## Proteins in the vesicle-depleted culture supernatant of Akkermansia muciniphila (rows 1–260 of 1042)

Akkermansia muciniphila is a mucin-degrading commensal bacterium of the human gut. Its culture medium was separated into extracellular vesicles and the remaining vesicle-free supernatant, and this page covers the vesicle-free supernatant. The study's interest was in bacterial proteins released into the medium, notably a threonyl-tRNA synthetase proposed to act on host immune cells.

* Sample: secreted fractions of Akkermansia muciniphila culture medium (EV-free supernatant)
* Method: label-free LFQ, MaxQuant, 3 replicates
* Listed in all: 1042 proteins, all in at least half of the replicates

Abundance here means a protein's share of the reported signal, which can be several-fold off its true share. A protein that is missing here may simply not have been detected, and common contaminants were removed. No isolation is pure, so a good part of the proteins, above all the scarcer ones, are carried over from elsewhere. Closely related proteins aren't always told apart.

gene	protein	share (%)
tuf	Elongation factor Tu	1.8
fusA	Elongation factor G	1.7
dnaK	Chaperone protein DnaK	1.6
Amuc_1282	Peptidyl-prolyl cis-trans isomerase	1.5
Amuc_1417	Glyceraldehyde-3-phosphate dehydrogenase	1.3
Amuc_0946	DJ-1 family protein	1.3
Amuc_0372	Glutamate decarboxylase	1.2
Amuc_1974	Pyruvate, phosphate dikinase	1.2
pckG	Phosphoenolpyruvate carboxykinase	1.2
rplY	Large ribosomal subunit protein bL25	1.1
nagB	Glucosamine-6-phosphate deaminase	1.1
pgk	Phosphoglycerate kinase	0.93
Amuc_0031	NTP_transferase domain-containing protein	0.89
mdh	Malate dehydrogenase	0.86
Amuc_0147	Thioredoxin domain	0.85
Amuc_0703	Alanine--glyoxylate transaminase	0.81
eno	Enolase	0.8
Amuc_1642	Enoyl-[acyl-carrier-protein] reductase	0.75
Amuc_1592	Superoxide dismutase	0.75
groEL	Chaperonin GroEL	0.74
Amuc_0590	ROK family protein	0.72
Amuc_0705	2-oxoglutarate reductase	0.68
glsA	Glutaminase	0.68
Amuc_0721	Fructose-bisphosphate aldolase	0.66
Amuc_0799	Pyruvate flavodoxin/ferredoxin oxidoreductase domain protein	0.64
Amuc_1327	3-oxoacyl-[acyl-carrier-protein] synthase 2	0.63
Amuc_1903	GGGtGRT protein	0.63
argG	Argininosuccinate synthase	0.63
Amuc_1321	Alkyl hydroperoxide reductase/ Thiol specific antioxidant/ Mal allergen	0.6
Amuc_1896	Histone family protein DNA-binding protein	0.6
rplL	Large ribosomal subunit protein bL12	0.59
Amuc_0281	Histone family protein DNA-binding protein	0.59
Amuc_2070	Catalase	0.59
rplE	50S ribosomal protein L5	0.55
Amuc_1983	Methylmalonyl-CoA mutase, large subunit	0.55
Amuc_1589	Aminotransferase	0.55
Amuc_1984	Methylmalonyl-CoA mutase	0.53
Amuc_1902	NIF system FeS cluster assembly NifU N-terminal domain-containing protein	0.53
purH	Bifunctional purine biosynthesis protein PurH	0.52
Amuc_0948	N-acetylglucosamine-6-phosphate deacetylase	0.52
sucC	Succinate--CoA ligase [ADP-forming] subunit beta	0.51
pgi	Glucose-6-phosphate isomerase	0.51
tpiA	Triosephosphate isomerase	0.51
Amuc_0235	Alpha-glucan phosphorylase	0.5
Amuc_0362	Uncharacterized protein	0.5
tsf	Elongation factor Ts	0.5
ilvC	Ketol-acid reductoisomerase (NADP(+))	0.49
Amuc_1269	Thioredoxin reductase	0.49
Amuc_1125	UDP-glucose 4-epimerase	0.49
Amuc_0405	Outer membrane chaperone Skp (OmpH)	0.47
pnp	Polyribonucleotide nucleotidyltransferase	0.46
gpmI	2,3-bisphosphoglycerate-independent phosphoglycerate mutase	0.45
Amuc_0882	Late embryogenesis abundant protein	0.44
rplA	50S ribosomal protein L1	0.44
Amuc_0576	Peptidase M16 domain protein	0.44
Amuc_1538	OsmC family protein	0.43
Amuc_1213	Uncharacterized protein	0.43
Amuc_1507	Malonyl CoA-acyl carrier protein transacylase	0.43
Amuc_0030	APH domain-containing protein	0.42
groS	10 kDa chaperonin	0.42
Amuc_1409	PepSY_like domain-containing protein	0.42
Amuc_0155	Phosphoglucomutase/phosphomannomutase alpha/beta/alpha domain I	0.41
Amuc_2055	Rubrerythrin domain-containing protein	0.41
clpB	Chaperone protein ClpB	0.4
Amuc_2167	Oligopeptidase A	0.4
rpsS	Small ribosomal subunit protein uS19	0.4
Amuc_0581	Meso-diaminopimelate D-dehydrogenase	0.4
arcB	Ornithine carbamoyltransferase	0.39
Amuc_1703	Ferritin	0.39
Amuc_0206	Succinate CoA transferase	0.38
kbl	2-amino-3-ketobutyrate coenzyme A ligase	0.38
htpG	Chaperone protein HtpG	0.38
Amuc_1264	Polyprenyl synthetase	0.37
Amuc_0866	Mucin-associated surface protein (MASP)	0.36
rplJ	50S ribosomal protein L10	0.35
glyA	Serine hydroxymethyltransferase	0.35
Amuc_0247	30S ribosomal protein S1	0.34
rplF	Large ribosomal subunit protein uL6	0.34
rpsH	30S ribosomal protein S8	0.34
Amuc_0200	Methylmalonyl-CoA epimerase	0.33
rpsJ	Small ribosomal subunit protein uS10	0.33
rpsI	30S ribosomal protein S9	0.33
Amuc_1705	Endoribonuclease L-PSP	0.33
ilvE	Branched-chain-amino-acid aminotransferase	0.32
Amuc_2144	Fumarate hydratase class I	0.32
Amuc_1426	Uncharacterized protein	0.31
Amuc_0210	6-phosphofructokinase	0.31
sucD	Succinate--CoA ligase	0.31
carB	Carbamoyl-phosphate synthase large chain	0.31
Amuc_1689	Dihydrolipoyl dehydrogenase	0.31
Amuc_0816	Beta sliding clamp	0.31
Amuc_0904	Aconitate hydratase	0.3
Amuc_1588	YlbF family regulator	0.3
Amuc_2014	Cysteine synthase	0.3
Amuc_2137	Nitroreductase	0.29
Amuc_1309	Aldose 1-epimerase	0.29
Amuc_2051	Glutamate dehydrogenase	0.29
Amuc_0029	NAD-dependent epimerase/dehydratase	0.28
hisG	ATP phosphoribosyltransferase	0.28
dapA	4-hydroxy-tetrahydrodipicolinate synthase	0.26
Amuc_1781	ATPase associated with various cellular activities AAA_3	0.26
purA	Adenylosuccinate synthetase	0.26
guaB	Inosine-5-monophosphate dehydrogenase	0.26
fabH	3-oxoacyl-[acyl-carrier-protein] synthase 3	0.25
grpE	Protein GrpE	0.25
rpsQ	30S ribosomal protein S17	0.25
pdxJ	Pyridoxine 5'-phosphate synthase	0.25
Amuc_1440	Nitroreductase	0.25
Amuc_1631	Carboxyl-terminal protease	0.25
Amuc_1880	Isocitrate dehydrogenase	0.25
rplD	50S ribosomal protein L4	0.25
purC	Phosphoribosylaminoimidazole-succinocarboxamide synthase	0.24
thrS	Threonine--tRNA ligase	0.24
tig	Trigger factor	0.24
Amuc_0886	Transketolase central region	0.24
efp	Elongation factor P	0.24
rplR	50S ribosomal protein L18	0.23
Amuc_0969	Galactokinase	0.23
Amuc_1759	Peptidase M20	0.23
rplO	Large ribosomal subunit protein uL15	0.23
Amuc_0730	ATP-grasp domain-containing protein	0.23
Amuc_0017	Glycosyl hydrolase family 109 protein 1	0.23
purL	Phosphoribosylformylglycinamidine synthase subunit PurL	0.23
Amuc_0824	Lactase	0.22
frr	Ribosome-recycling factor	0.22
gcvP	Glycine dehydrogenase (decarboxylating)	0.22
rplI	50S ribosomal protein L9	0.21
Amuc_0847	Metal dependent phosphohydrolase	0.21
Amuc_1941	Adenylosuccinate lyase	0.21
Amuc_0691	Thioredoxin	0.21
rpoA	DNA-directed RNA polymerase subunit alpha	0.21
leuB	3-isopropylmalate dehydrogenase	0.21
tdh	L-threonine 3-dehydrogenase	0.2
leuC	3-isopropylmalate dehydratase large subunit	0.2
rplT	Large ribosomal subunit protein bL20	0.2
rplM	Large ribosomal subunit protein uL13	0.2
pfkA	ATP-dependent 6-phosphofructokinase	0.2
Amuc_0544	Tetratricopeptide TPR_2 repeat protein	0.2
gltX	Glutamate--tRNA ligase	0.2
Amuc_0914	Cupin 2 conserved barrel domain protein	0.2
Amuc_0201	Carboxyl transferase	0.19
argH	Argininosuccinate lyase	0.19
Amuc_1106	Peptidase M24	0.19
Amuc_0704	DUF1015 domain-containing protein	0.19
rplS	Large ribosomal subunit protein bL19	0.19
Amuc_0530	Transketolase	0.19
pheT	Phenylalanine--tRNA ligase beta subunit	0.19
dapB	4-hydroxy-tetrahydrodipicolinate reductase	0.19
Amuc_1026	Peptidyl-prolyl cis-trans isomerase	0.19
ilvD	Dihydroxy-acid dehydratase	0.19
Amuc_0777	Short-chain dehydrogenase/reductase SDR	0.19
rpsM	Small ribosomal subunit protein uS13	0.18
serS	Serine--tRNA ligase	0.18
Amuc_1498	Laccase domain-containing protein	0.18
Amuc_1951	NADH:flavin oxidoreductase/NADH oxidase	0.18
glnS	Glutamine--tRNA ligase	0.18
Amuc_2072	Rubrerythrin	0.18
argJ	Arginine biosynthesis bifunctional protein ArgJ	0.18
gmd	GDP-mannose 4,6-dehydratase	0.18
rpsE	30S ribosomal protein S5	0.18
Amuc_0738	GMP synthase (glutamine-hydrolyzing)	0.18
Amuc_0898	DNA topoisomerase	0.18
fucI	L-fucose isomerase	0.17
proS	Proline--tRNA ligase	0.17
Amuc_0631	FAD-binding domain protein	0.17
leuS	Leucine--tRNA ligase	0.17
rplK	Large ribosomal subunit protein uL11	0.17
Amuc_1190	Alcohol dehydrogenase zinc-binding domain protein	0.17
Amuc_1025	Disulfide bond chaperones of the HSP33 family-like protein	0.17
Amuc_1741	UTP--glucose-1-phosphate uridylyltransferase	0.17
Amuc_1940	YbjN domain-containing protein	0.17
rpsG	Small ribosomal subunit protein uS7	0.17
rpsC	Small ribosomal subunit protein uS3	0.16
Amuc_2103	Methionine--tRNA ligase	0.16
ileS	Isoleucine--tRNA ligase	0.16
acpP	Acyl carrier protein	0.16
rpoB	DNA-directed RNA polymerase subunit beta	0.16
Amuc_1342	PA14 domain-containing protein	0.16
Amuc_1580	Nucleoside-diphosphate kinase	0.16
Amuc_2013	O-acetylhomoserine/O-acetylserine sulfhydrylase	0.16
rpoC	DNA-directed RNA polymerase subunit beta'	0.16
Amuc_1543	Formate C-acetyltransferase	0.16
valS	Valine--tRNA ligase	0.15
folD	Bifunctional protein FolD	0.15
Amuc_1946	Dihydrodipicolinate synthetase	0.15
Amuc_0865	Rubrerythrin	0.15
Amuc_0476	Uncharacterized protein	0.15
Amuc_0543	Tetratricopeptide repeat protein	0.15
Amuc_0793	Uncharacterized protein	0.15
pyrE	Orotate phosphoribosyltransferase	0.15
Amuc_0166	Twitching motility protein	0.14
Amuc_0175	PDZ/DHR/GLGF domain protein	0.14
rpsN	Small ribosomal subunit protein uS14	0.14
argC	N-acetyl-gamma-glutamyl-phosphate reductase	0.14
Amuc_0994	3-oxoacyl-[acyl-carrier-protein] reductase	0.14
rplC	Large ribosomal subunit protein uL3	0.13
Amuc_1911	Iron-containing alcohol dehydrogenase	0.13
Amuc_0468	Transcriptional regulator, DeoR family	0.13
ychF	Ribosome-binding ATPase YchF	0.13
clpP	ATP-dependent Clp protease proteolytic subunit	0.13
lysS	Lysine--tRNA ligase	0.13
Amuc_0140	Tyrosine--tRNA ligase	0.13
Amuc_0999	Sigma 54 modulation protein/ribosomal protein S30EA	0.13
Amuc_1686	Beta-galactosidase	0.13
Amuc_0457	AIR synthase	0.13
fhs	Formate--tetrahydrofolate ligase	0.13
rplU	50S ribosomal protein L21	0.13
Amuc_0148	Saccharopine dehydrogenase	0.13
Amuc_1844	PDZ/DHR/GLGF domain protein	0.13
asd	Aspartate-semialdehyde dehydrogenase	0.12
Amuc_1774	Glycine--tRNA ligase	0.12
dapF	Diaminopimelate epimerase	0.12
Amuc_0709	Probable transcriptional regulatory protein Amuc_0709	0.12
prfB	Peptide chain release factor 2	0.12
rpsK	30S ribosomal protein S11	0.12
queF	NADPH-dependent 7-cyano-7-deazaguanine reductase	0.12
gatB	Aspartyl/glutamyl-tRNA(Asn/Gln) amidotransferase subunit B	0.12
nusA	Transcription termination/antitermination protein NusA	0.12
Amuc_0790	O-acetylhomoserine/O-acetylserine sulfhydrylase	0.12
Amuc_1467	DOMON-like domain-containing protein	0.12
Amuc_1763	Pyridoxal phosphate homeostasis protein	0.12
adk	Adenylate kinase	0.12
rplQ	Large ribosomal subunit protein bL17	0.12
Amuc_1443	Tetratricopeptide repeat protein	0.12
asnS	Asparagine--tRNA ligase	0.11
Amuc_0458	Glutamine amidotransferase class-II	0.11
Amuc_0525	Cycloartenol synthase-like protein	0.11
Amuc_1430	50S ribosomal protein L31	0.11
gatA	Glutamyl-tRNA(Gln) amidotransferase subunit A	0.11
lpxC	Multifunctional fusion protein	0.11
Amuc_1411	Uncharacterized protein	0.11
trpS	Tryptophan--tRNA ligase	0.11
Amuc_1714	Histidinol dehydrogenase	0.11
Amuc_2163	Sel1 domain protein repeat-containing protein	0.1
rplN	Large ribosomal subunit protein uL14	0.1
Amuc_1947	N-acylglucosamine 2-epimerase	0.1
Amuc_0121	Sulfatase	0.1
gcvH	Glycine cleavage system H protein	0.1
Amuc_0872	Acetylornithine and succinylornithine aminotransferase	0.1
Amuc_1820	KH domain protein	0.1
Amuc_0744	Phospho-2-dehydro-3-deoxyheptonate aldolase	0.1
Amuc_0111	Dihydroorotase, multifunctional complex type	0.1
menB	1,4-dihydroxy-2-naphthoyl-CoA synthase	0.1
Amuc_1127	Uncharacterized protein	0.098
Amuc_1829	Class II aldolase/adducin family protein	0.098
Amuc_0342	OsmC family protein	0.098
aspS	Aspartate--tRNA(Asp/Asn) ligase	0.098
Amuc_1074	Sulfatase	0.098
nusG	Transcription termination/antitermination protein NusG	0.098
Amuc_1728	Two component transcriptional regulator, winged helix family	0.097
Amuc_2106	Malate dehydrogenase (Oxaloacetate-decarboxylating) (NADP(+))	0.097
Amuc_1863	Single-stranded DNA-binding protein	0.097
lysA	Diaminopimelate decarboxylase	0.096
pyrH	Uridylate kinase	0.096
metK	S-adenosylmethionine synthase	0.096
Amuc_1688	Amidohydrolase	0.096
alaS	Alanine--tRNA ligase	0.096
panB	3-methyl-2-oxobutanoate hydroxymethyltransferase	0.096
rpmC	50S ribosomal protein L29	0.095
rpsF	Small ribosomal subunit protein bS6	0.095

Classic cytoplasmic proteins lead the list: elongation factors Tu and G, the chaperones DnaK and GroEL, and glycolytic enzymes such as glyceraldehyde-3-phosphate dehydrogenase, phosphoglycerate kinase and enolase. Such proteins are often found outside bacteria through cell lysis or non-classical export, so a high rank here does not by itself show active secretion. Values are each protein's share of total protein intensity in the sample, not absolute amounts.